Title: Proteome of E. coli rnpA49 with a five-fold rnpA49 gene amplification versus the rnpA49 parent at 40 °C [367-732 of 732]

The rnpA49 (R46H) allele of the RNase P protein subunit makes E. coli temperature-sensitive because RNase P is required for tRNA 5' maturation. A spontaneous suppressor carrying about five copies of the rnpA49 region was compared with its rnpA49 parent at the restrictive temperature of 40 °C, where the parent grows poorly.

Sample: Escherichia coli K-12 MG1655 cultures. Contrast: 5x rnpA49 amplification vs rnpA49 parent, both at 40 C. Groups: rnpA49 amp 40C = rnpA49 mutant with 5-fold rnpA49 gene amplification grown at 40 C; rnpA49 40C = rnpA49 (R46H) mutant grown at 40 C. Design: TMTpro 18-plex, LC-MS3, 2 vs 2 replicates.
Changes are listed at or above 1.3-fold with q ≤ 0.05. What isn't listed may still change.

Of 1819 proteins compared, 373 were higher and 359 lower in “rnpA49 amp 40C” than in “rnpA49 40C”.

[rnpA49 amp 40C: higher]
Gene	Name	Factor	q
ppiC	Peptidyl-prolyl cis-trans isomerase C	1.6x	0.05
mtfA	Mlc titration factor A	1.6x	0.02
treR	HTH-type transcriptional regulator TreR	1.6x	0.004
alaS	Alanine--tRNA ligase	1.6x	0.002
fruA	PTS system fructose-specific EIIB'BC component	1.6x	0.002
ybaQ	Uncharacterized HTH-type transcriptional regulator YbaQ	1.6x	0.006
malI	Maltose regulon regulatory protein MalI	1.6x	0.01
dinJ	Antitoxin DinJ	1.6x	0.03
yiiS	UPF0381 protein YiiS	1.6x	0.004
ftsL	Cell division protein FtsL	1.6x	0.004
nagC	DNA-binding transcriptional dual regulator NagC	1.6x	0.03
ispU	Ditrans,polycis-undecaprenyl-diphosphate synthase ((2E,6E)-farnesyl-diphosphate specific)	1.6x	0.009
amiB	N-acetylmuramoyl-L-alanine amidase AmiB	1.6x	0.004
ftsB	Cell division protein FtsB	1.6x	0.01
yjjI	Uncharacterized protein YjjI	1.6x	0.01
sodA	Superoxide dismutase [Mn]	1.6x	0.002
purE	N5-carboxyaminoimidazole ribonucleotide mutase	1.6x	0.003
ybjL	Putative transport protein YbjL	1.6x	0.003
aceE	Pyruvate dehydrogenase E1 component	1.6x	0.002
mraY	Phospho-N-acetylmuramoyl-pentapeptide-transferase	1.6x	0.006
metL	Bifunctional aspartokinase/homoserine dehydrogenase 2	1.5x	0.003
sbcC	Nuclease SbcCD subunit C	1.5x	0.009
ggaR	HTH-type transcriptional regulator GgaR	1.5x	0.009
barA	Signal transduction histidine-protein kinase BarA	1.5x	0.02
sfsB	Sugar fermentation stimulation protein B	1.5x	0.03
fabZ	3-hydroxyacyl-[acyl-carrier-protein] dehydratase FabZ	1.5x	0.04
slp	Outer membrane protein Slp	1.5x	0.004
ubiG	Ubiquinone biosynthesis O-methyltransferase	1.5x	0.004
maa	Maltose O-acetyltransferase	1.5x	0.01
nlpI	Lipoprotein NlpI	1.5x	0.008
clsC	Cardiolipin synthase C	1.5x	0.02
xylF	D-xylose-binding periplasmic protein	1.5x	0.004
purF	Amidophosphoribosyltransferase	1.5x	0.02
yihI	Der GTPase-activating protein YihI	1.5x	0.003
nrdF	Ribonucleoside-diphosphate reductase 2 subunit beta	1.5x	0.03
mhpR	DNA-binding transcriptional activator MhpR	1.5x	0.02
dcuS	Sensor histidine kinase DcuS	1.5x	0.02
yjhU	Uncharacterized transcriptional regulator YjhU	1.5x	0.006
alaC	Glutamate-pyruvate aminotransferase AlaC	1.5x	0.003
rfbB	dTDP-glucose 4,6-dehydratase 1	1.5x	0.003
fldA	Flavodoxin 1	1.5x	0.009
gsk	Guanosine-inosine kinase	1.5x	0.01
entF	Enterobactin synthase component F	1.5x	0.007
ppsR	Phosphoenolpyruvate synthase regulatory protein	1.5x	0.007
queD	6-carboxy-5,6,7,8-tetrahydropterin synthase	1.5x	0.02
yigL	Pyridoxal phosphate phosphatase YigL	1.5x	0.008
murE	UDP-N-acetylmuramoyl-L-alanyl-D-glutamate--2,6-diaminopimelate ligase	1.5x	0.003
pyrC	Dihydroorotase	1.5x	0.007
ftsQ	Cell division protein FtsQ	1.5x	0.009
yncE	Uncharacterized protein YncE	1.5x	0.007
yciF	Protein YciF	1.5x	0.003
bsmA	Lipoprotein BsmA	1.5x	0.008
moaC	Cyclic pyranopterin monophosphate synthase	1.5x	0.008
astC	Succinylornithine transaminase	1.5x	0.003
kup	Low affinity potassium transport system protein Kup	1.5x	0.01
yliI	Aldose sugar dehydrogenase YliI	1.5x	0.03
uvrD	DNA helicase II	1.5x	0.003
evgS	Sensor protein EvgS	1.5x	0.02
uvrA	UvrABC system protein A	1.5x	0.002
mfd	Transcription-repair-coupling factor	1.5x	0.002
ydbH	Probable phospholipid transport protein YdbH	1.5x	0.01
galT	Galactose-1-phosphate uridylyltransferase	1.5x	0.005
waaP	Lipopolysaccharide core heptose(I) kinase WaaP	1.5x	0.008
asnA	Aspartate--ammonia ligase	1.5x	0.03
thiL	Thiamine-monophosphate kinase	1.5x	0.01
zur	Zinc uptake regulation protein	1.5x	0.01
upp	Uracil phosphoribosyltransferase	1.5x	0.004
inaA	Protein InaA	1.5x	0.03
tatB	Sec-independent protein translocase protein TatB	1.5x	0.008
ybjS	Uncharacterized protein YbjS	1.5x	0.01
edd	Phosphogluconate dehydratase	1.5x	0.01
astD	N-succinylglutamate 5-semialdehyde dehydrogenase	1.5x	0.007
selB	Selenocysteine-specific elongation factor	1.5x	0.005
hldD	ADP-L-glycero-D-manno-heptose-6-epimerase	1.5x	0.007
betA	Oxygen-dependent choline dehydrogenase	1.5x	0.01
feoB	Fe(2+) transporter FeoB	1.4x	0.01
wecG	UDP-N-acetyl-D-mannosaminuronic acid transferase	1.4x	0.005
uvrY	Response regulator UvrY	1.4x	0.008
hchA	Protein/nucleic acid deglycase HchA	1.4x	0.007
waaQ	Lipopolysaccharide heptosyltransferase 3	1.4x	0.02
ycbZ	Putative Lon protease homolog	1.4x	0.007
sapD	Putrescine export system ATP-binding protein SapD	1.4x	0.007
nrdA	Ribonucleoside-diphosphate reductase 1 subunit alpha	1.4x	0.008
glf	UDP-galactopyranose mutase	1.4x	0.02
astE	Succinylglutamate desuccinylase	1.4x	0.03
alx	Putative membrane-bound redox modulator Alx	1.4x	0.05
potF	Putrescine-binding periplasmic protein PotF	1.4x	0.006
rfbC	dTDP-4-dehydrorhamnose 3,5-epimerase	1.4x	0.02
purU	Formyltetrahydrofolate deformylase	1.4x	0.03
atpG	ATP synthase gamma chain	1.4x	0.003
glnA	Glutamine synthetase	1.4x	0.007
lolD	Lipoprotein-releasing system ATP-binding protein LolD	1.4x	0.01
gsiA	Glutathione import ATP-binding protein GsiA	1.4x	0.01
cysJ	Sulfite reductase [NADPH] flavoprotein alpha-component	1.4x	0.003
yqaB	Fructose-1-phosphate phosphatase YqaB	1.4x	0.02
hemC	Porphobilinogen deaminase	1.4x	0.005
mdtE	Multidrug resistance protein MdtE	1.4x	0.02
rsmG	Ribosomal RNA small subunit methyltransferase G	1.4x	0.008
fre	NAD(P)H-flavin reductase	1.4x	0.02
groES	Co-chaperonin GroES	1.4x	0.01
mqo	Malate:quinone oxidoreductase	1.4x	0.02
pheS	Phenylalanine--tRNA ligase alpha subunit	1.4x	0.003
preA	NAD-dependent dihydropyrimidine dehydrogenase subunit PreA	1.4x	0.03
rhlB	ATP-dependent RNA helicase RhlB	1.4x	0.006
miaA	tRNA dimethylallyltransferase	1.4x	0.009
ycfH	Uncharacterized metal-dependent hydrolase YcfH	1.4x	0.01
metH	Methionine synthase	1.4x	0.007
argD	Acetylornithine/succinyldiaminopimelate aminotransferase	1.4x	0.02
yceI	Protein YceI	1.4x	0.01
csqR	HTH-type transcriptional repressor CsqR	1.4x	0.007
wecB	UDP-N-acetylglucosamine 2-epimerase	1.4x	0.02
murF	UDP-N-acetylmuramoyl-tripeptide--D-alanyl-D-alanine ligase	1.4x	0.02
cmoB	tRNA U34 carboxymethyltransferase	1.4x	0.005
pyrD	Dihydroorotate dehydrogenase (quinone)	1.4x	0.007
trxA	Thioredoxin 1	1.4x	0.009
tatE	Sec-independent protein translocase protein TatE	1.4x	0.006
btuB	Vitamin B12 transporter BtuB	1.4x	0.009
rspR	HTH-type transcriptional repressor RspR	1.4x	0.01
yafK	Putative L,D-transpeptidase YafK	1.4x	0.02
acs	Acetyl-coenzyme A synthetase	1.4x	0.003
ydbL	Probable chaperone-like protein YdbL	1.4x	0.01
nfo	Probable endonuclease 4	1.4x	0.007
malQ	4-alpha-glucanotransferase	1.4x	0.04
rbn	Ribonuclease BN	1.4x	0.01
murC	UDP-N-acetylmuramate--L-alanine ligase	1.4x	0.02
rnm	5'-3' exoribonuclease Rnm	1.4x	0.05
mnmG	tRNA uridine 5-carboxymethylaminomethyl modification enzyme MnmG	1.4x	0.01
rcsD	Phosphotransferase RcsD	1.4x	0.007
lpxK	Tetraacyldisaccharide 4'-kinase	1.4x	0.02
rpmA	Large ribosomal subunit protein bL27	1.4x	0.03
rnb	Exoribonuclease 2	1.4x	0.004
dnaE	DNA polymerase III subunit alpha	1.4x	0.01
waaA	3-deoxy-D-manno-octulosonic acid transferase	1.4x	0.02
sbcB	Exodeoxyribonuclease I	1.4x	0.03
psuG	Pseudouridine-5'-phosphate glycosidase	1.4x	0.03
solA	N-methyl-L-tryptophan oxidase	1.4x	0.03
iscA	Iron-binding protein IscA	1.4x	0.02
yihL	Uncharacterized HTH-type transcriptional regulator YihL	1.4x	0.02
cysP	Thiosulfate-binding protein	1.4x	0.004
proXp-y	Multifunctional Ser/Thr-tRNA deacylase ProXp-y	1.4x	0.009
aceF	Dihydrolipoyllysine-residue acetyltransferase component of pyruvate dehydrogenase complex	1.4x	0.01
yibQ	Uncharacterized protein YibQ	1.4x	0.02
rluE	Ribosomal large subunit pseudouridine synthase E	1.4x	0.05
yeiQ	Uncharacterized oxidoreductase YeiQ	1.4x	0.04
erpA	Iron-sulfur cluster insertion protein ErpA	1.4x	0.007
ubiE	Ubiquinone/menaquinone biosynthesis C-methyltransferase UbiE	1.4x	0.009
nth	Endonuclease III	1.4x	0.02
prlF	Antitoxin PrlF	1.4x	0.05
udp	Uridine phosphorylase	1.4x	0.01
ubiD	3-octaprenyl-4-hydroxybenzoate carboxy-lyase	1.3x	0.008
topB	DNA topoisomerase 3	1.3x	0.01
rnc	Ribonuclease 3	1.3x	0.01
thiC	Phosphomethylpyrimidine synthase	1.3x	0.01
nanR	HTH-type transcriptional repressor NanR	1.3x	0.02
dapE	Succinyl-diaminopimelate desuccinylase	1.3x	0.009
cdh	CDP-diacylglycerol pyrophosphatase	1.3x	0.03
rlmL	Ribosomal RNA large subunit methyltransferase K/L	1.3x	0.02
truD	tRNA pseudouridine synthase D	1.3x	0.007
yjdN	Protein YjdN	1.3x	0.02
coaA	Pantothenate kinase	1.3x	0.01
thyA	Thymidylate synthase	1.3x	0.04
astA	Arginine N-succinyltransferase	1.3x	0.04
iscU	Iron-sulfur cluster assembly scaffold protein IscU	1.3x	0.009
dusC	tRNA-dihydrouridine(16) synthase	1.3x	0.04
lapB	Lipopolysaccharide assembly protein B	1.3x	0.03
chiA	Probable bifunctional chitinase/lysozyme	1.3x	0.02
mpl	UDP-N-acetylmuramate--L-alanyl-gamma-D-glutamyl-meso-2,6-diaminoheptandioate ligase	1.3x	0.009
yhdE	dTTP/UTP pyrophosphatase	1.3x	0.01
yfdH	Prophage bactoprenol glucosyl transferase homolog	1.3x	0.01
atpF	ATP synthase subunit b	1.3x	0.004
miaB	tRNA-2-methylthio-N(6)-dimethylallyladenosine synthase	1.3x	0.01
yeeN	Probable transcriptional regulatory protein YeeN	1.3x	0.03
atpH	ATP synthase subunit delta	1.3x	0.008
tpx	Thiol peroxidase	1.3x	0.007
ybhA	Pyridoxal phosphate phosphatase YbhA	1.3x	0.03
hslU	ATP-dependent protease ATPase subunit HslU	1.3x	0.009
yeiR	Zinc chaperone YeiR	1.3x	0.04
cysB	HTH-type transcriptional regulator CysB	1.3x	0.01
helD	DNA helicase IV	1.3x	0.009
trxB	Thioredoxin reductase	1.3x	0.01
sapA	Probable ABC transporter periplasmic-binding protein SapA	1.3x	0.009
surE	5'/3'-nucleotidase SurE	1.3x	0.03
lptD	LPS-assembly protein LptD	1.3x	0.02
aroB	3-dehydroquinate synthase	1.3x	0.009
rlmD	23S rRNA (uracil(1939)-C(5))-methyltransferase RlmD	1.3x	0.02
ravA	Regulatory ATPase RavA	1.3x	0.02
ulaB	Ascorbate-specific PTS system EIIB component	1.3x	0.05
gss	Bifunctional glutathionylspermidine synthetase/amidase	1.3x	0.02
kdsB	3-deoxy-manno-octulosonate cytidylyltransferase	1.3x	0.02
trhO	tRNA uridine(34) hydroxylase	1.3x	0.02

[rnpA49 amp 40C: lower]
Gene	Protein	Factor	q
yadG	Uncharacterized ABC transporter ATP-binding protein YadG	1.5x	0.005
mukF	Chromosome partition protein MukF	1.5x	0.002
uspC	Universal stress protein C	1.5x	0.01
sufC	Probable ATP-dependent transporter SufC	1.5x	0.004
rne	Ribonuclease E	1.5x	0.002
betT	High-affinity choline transport protein	1.5x	0.009
BWG_0858	NAD(P)H dehydrogenase (quinone)	1.5x	0.009
gadE	Transcriptional regulator GadE	1.5x	0.03
treC	Trehalose-6-phosphate hydrolase	1.5x	0.03
mltG	Endolytic murein transglycosylase	1.5x	0.003
narL	Nitrate/nitrite response regulator protein NarL	1.5x	0.008
btuE	Thioredoxin/glutathione peroxidase BtuE	1.5x	0.002
sdhA	Succinate dehydrogenase flavoprotein subunit	1.5x	0.002
secB	Protein-export protein SecB	1.5x	0.004
rpsU	Small ribosomal subunit protein bS21	1.5x	0.004
rlmE	Ribosomal RNA large subunit methyltransferase E	1.5x	0.003
yehZ	Glycine betaine-binding protein YehZ	1.5x	0.003
topA	DNA topoisomerase 1	1.5x	0.002
yciB	Inner membrane-spanning protein YciB	1.5x	0.01
betI	HTH-type transcriptional regulator BetI	1.5x	0.01
garK	Glycerate 2-kinase	1.5x	0.02
dkgA	Methylglyoxal reductase DkgA	1.5x	0.003
nagE	PTS system N-acetylglucosamine-specific EIICBA component	1.5x	0.003
holE	DNA polymerase III subunit theta	1.5x	0.009
yajQ	Nucleotide-binding protein YajQ	1.5x	0.002
nuoL	NADH-quinone oxidoreductase subunit L	1.5x	0.02
frlB	Fructoselysine 6-phosphate deglycase	1.5x	0.02
yhbS	Uncharacterized N-acetyltransferase YhbS	1.5x	0.004
clpX	ATP-dependent Clp protease ATP-binding subunit ClpX	1.5x	0.003
rplI	Large ribosomal subunit protein bL9	1.5x	0.002
fabD	Malonyl CoA-acyl carrier protein transacylase	1.5x	0.002
yacG	DNA gyrase inhibitor YacG	1.5x	0.03
yghA	Uncharacterized oxidoreductase YghA	1.5x	0.005
opgE	Phosphoethanolamine transferase OpgE	1.5x	0.01
lpxC	UDP-3-O-acyl-N-acetylglucosamine deacetylase	1.5x	0.009
tsaC	Threonylcarbamoyl-AMP synthase	1.5x	0.01
mlaC	Intermembrane phospholipid transport system binding protein MlaC	1.5x	0.01
ydjA	Putative NAD(P)H nitroreductase YdjA	1.5x	0.004
yciN	Protein YciN	1.5x	0.003
csrA	Carbon storage regulator	1.5x	0.004
glmM	Phosphoglucosamine mutase	1.5x	0.003
metE	5-methyltetrahydropteroyltriglutamate--homocysteine methyltransferase	1.5x	0.004
aaaT	L-amino acid N-acetyltransferase AaaT	1.5x	0.01
yagE	Putative 2-dehydro-3-deoxy-D-gluconate aldolase YagE	1.5x	0.007
radA	DNA repair protein RadA	1.5x	0.01
ybaK	Cys-tRNA(Pro)/Cys-tRNA(Cys) deacylase YbaK	1.5x	0.006
dacA	D-alanyl-D-alanine carboxypeptidase DacA	1.4x	0.003
menI	1,4-dihydroxy-2-naphthoyl-CoA hydrolase	1.4x	0.03
znuC	Zinc import ATP-binding protein ZnuC	1.4x	0.009
narX	Nitrate/nitrite sensor protein NarX	1.4x	0.01
intZ	Prophage integrase IntZ	1.4x	0.02
ygiW	Protein YgiW	1.4x	0.02
secF	Protein translocase subunit SecF	1.4x	0.007
ydgA	Protein YdgA	1.4x	0.002
pgm	Phosphoglucomutase	1.4x	0.007
pntA	NAD(P) transhydrogenase subunit alpha	1.4x	0.02
sohB	Probable protease SohB	1.4x	0.008
yciT	Uncharacterized HTH-type transcriptional regulator YciT	1.4x	0.004
dsbG	Thiol:disulfide interchange protein DsbG	1.4x	0.006
kptA	RNA 2'-phosphotransferase	1.4x	0.04
clsA	Cardiolipin synthase A	1.4x	0.009
dksA	RNA polymerase-binding transcription factor DksA	1.4x	0.003
dam	DNA adenine methylase	1.4x	0.03
yceD	Large ribosomal RNA subunit accumulation protein YceD	1.4x	0.003
phoU	Phosphate-specific transport system accessory protein PhoU	1.4x	0.006
dolP	Outer membrane lipoprotein DolP	1.4x	0.003
greB	Transcription elongation factor GreB	1.4x	0.01
lpoB	Penicillin-binding protein activator LpoB	1.4x	0.01
yccX	Acylphosphatase	1.4x	0.03
kdgR	HTH-type transcriptional regulator KdgR	1.4x	0.02
nusB	Transcription antitermination protein NusB	1.4x	0.004
ydcT	Uncharacterized ABC transporter ATP-binding protein YdcT	1.4x	0.007
rplO	Large ribosomal subunit protein uL15	1.4x	0.003
sucD	Succinate--CoA ligase [ADP-forming] subunit alpha	1.4x	0.002
ynjA	Uncharacterized protein YnjA	1.4x	0.04
pepT	Peptidase T	1.4x	0.003
tolQ	Tol-Pal system protein TolQ	1.4x	0.003
ppsA	Phosphoenolpyruvate synthase	1.4x	0.004
prmA	Ribosomal protein L11 methyltransferase	1.4x	0.02
dedA	Protein DedA	1.4x	0.04
cspA	Cold shock protein CspA	1.4x	0.01
zwf	Glucose-6-phosphate 1-dehydrogenase	1.4x	0.002
pfkB	ATP-dependent 6-phosphofructokinase isozyme 2	1.4x	0.004
eco	Ecotin	1.4x	0.005
ucpA	Oxidoreductase UcpA	1.4x	0.01
pdxI	Pyridoxine 4-dehydrogenase	1.4x	0.01
mlaD	Intermembrane phospholipid transport system binding protein MlaD	1.4x	0.005
aphA	Class B acid phosphatase	1.4x	0.009
srlD	Sorbitol-6-phosphate 2-dehydrogenase	1.4x	0.03
aroK	Shikimate kinase 1	1.4x	0.004
hupA	DNA-binding protein HU-alpha	1.4x	0.02
leuA	2-isopropylmalate synthase	1.4x	0.02
glyS	Glycine--tRNA ligase beta subunit	1.4x	0.01
talB	Transaldolase B	1.4x	0.003
malM	Maltose operon periplasmic protein	1.4x	0.01
proB	Glutamate 5-kinase	1.4x	0.009
rplK	Large ribosomal subunit protein uL11	1.4x	0.003
alkA	DNA-3-methyladenine glycosylase 2	1.4x	0.01
yjdC	HTH-type transcriptional regulator YjdC	1.4x	0.005
osmY	Osmotically-inducible protein Y	1.4x	0.004
malY	Protein MalY	1.4x	0.02
ygeW	Putative carbamoyltransferase YgeW	1.4x	0.01
yjbJ	UPF0337 protein YjbJ	1.4x	0.01
ibaG	Acid stress protein IbaG	1.4x	0.01
rsxE	Ion-translocating oxidoreductase complex subunit E	1.4x	0.05
yibT	Uncharacterized protein YibT	1.4x	0.007
sdhB	Succinate dehydrogenase iron-sulfur subunit	1.4x	0.007
secD	Protein translocase subunit SecD	1.4x	0.004
emrA	Multidrug export protein EmrA	1.4x	0.006
gldA	Glycerol dehydrogenase	1.4x	0.01
hscB	Co-chaperone protein HscB	1.4x	0.007
glnH	Glutamine-binding periplasmic protein	1.4x	0.004
yggX	Probable Fe(2+)-trafficking protein	1.4x	0.004
intS	Prophage integrase IntS	1.4x	0.02
prs	Ribose-phosphate pyrophosphokinase	1.4x	0.01
efp	Elongation factor P	1.4x	0.008
yfeK	Uncharacterized protein YfeK	1.4x	0.03
elaB	Protein ElaB	1.4x	0.01
yghU	Disulfide-bond oxidoreductase YghU	1.3x	0.02
ridA	2-iminobutanoate/2-iminopropanoate deaminase	1.3x	0.004
lnt	Apolipoprotein N-acyltransferase	1.3x	0.01
lptB	Lipopolysaccharide export system ATP-binding protein LptB	1.3x	0.01
yhjJ	Protein YhjJ	1.3x	0.009
acuI	Probable acrylyl-CoA reductase AcuI	1.3x	0.02
yhiI	Uncharacterized protein YhiI	1.3x	0.009
yfgM	Ancillary SecYEG translocon subunit	1.3x	0.007
yhhM	Uncharacterized protein YhhM	1.3x	0.02
lsrR	Transcriptional regulator LsrR	1.3x	0.02
msrP	Protein-methionine-sulfoxide reductase catalytic subunit MsrP	1.3x	0.009
fur	Ferric uptake regulation protein	1.3x	0.005
rplX	Large ribosomal subunit protein uL24	1.3x	0.01
yccU	Uncharacterized protein YccU	1.3x	0.007
eptB	Kdo(2)-lipid A phosphoethanolamine 7''-transferase	1.3x	0.03
glgC	Glucose-1-phosphate adenylyltransferase	1.3x	0.01
corC	Magnesium and cobalt efflux protein CorC	1.3x	0.03
apbE	FAD:protein FMN transferase	1.3x	0.01
alsB	D-allose-binding periplasmic protein	1.3x	0.02
yeaO	Uncharacterized protein YeaO	1.3x	0.04
tyrS	Tyrosine--tRNA ligase	1.3x	0.005
yqhD	NADPH-dependent aldehyde reductase YqhD	1.3x	0.02
zapA	Cell division protein ZapA	1.3x	0.04
aaeR	HTH-type transcriptional activator AaeR	1.3x	0.02
ihfB	Integration host factor subunit beta	1.3x	0.006
icd	Isocitrate dehydrogenase [NADP]	1.3x	0.007
yeaH	UPF0229 protein YeaH	1.3x	0.02
rdgB	dITP/XTP pyrophosphatase	1.3x	0.009
ybhC	Putative acyl-CoA thioester hydrolase YbhC	1.3x	0.04
uspE	Universal stress protein E	1.3x	0.02
lrp	Leucine-responsive regulatory protein	1.3x	0.006
rplQ	Large ribosomal subunit protein bL17	1.3x	0.004
glk	Glucokinase	1.3x	0.01
ypfN	UPF0370 protein YpfN	1.3x	0.02
glyA	Serine hydroxymethyltransferase	1.3x	0.004
crr	PTS system glucose-specific EIIA component	1.3x	0.005
mliC	Membrane-bound lysozyme inhibitor of C-type lysozyme	1.3x	0.04
ggt	Glutathione hydrolase proenzyme	1.3x	0.01
mmuM	Homocysteine S-methyltransferase	1.3x	0.009
uup	ATP-binding protein Uup	1.3x	0.02
maeB	NADP-dependent malic enzyme	1.3x	0.009
ycfP	UPF0227 protein YcfP	1.3x	0.007
trpA	Tryptophan synthase alpha chain	1.3x	0.007
sucC	Succinate--CoA ligase [ADP-forming] subunit beta	1.3x	0.004
dapD	2,3,4,5-tetrahydropyridine-2,6-dicarboxylate N-succinyltransferase	1.3x	0.02
frmR	Transcriptional repressor FrmR	1.3x	0.04
hxpB	Hexitol phosphatase B	1.3x	0.009
yajG	Uncharacterized lipoprotein YajG	1.3x	0.04
grxB	Glutaredoxin 2	1.3x	0.008
yecM	Protein YecM	1.3x	0.02
proQ	RNA chaperone ProQ	1.3x	0.01
ydcF	Protein YdcF	1.3x	0.01
fbaB	Fructose-bisphosphate aldolase class 1	1.3x	0.008
lsrF	3-hydroxy-5-phosphonooxypentane-2,4-dione thiolase	1.3x	0.04
mlaF	Intermembrane phospholipid transport system ATP-binding protein MlaF	1.3x	0.01
infA	Translation initiation factor IF-1	1.3x	0.03
ltaE	Low specificity L-threonine aldolase	1.3x	0.02
rlmM	Ribosomal RNA large subunit methyltransferase M	1.3x	0.02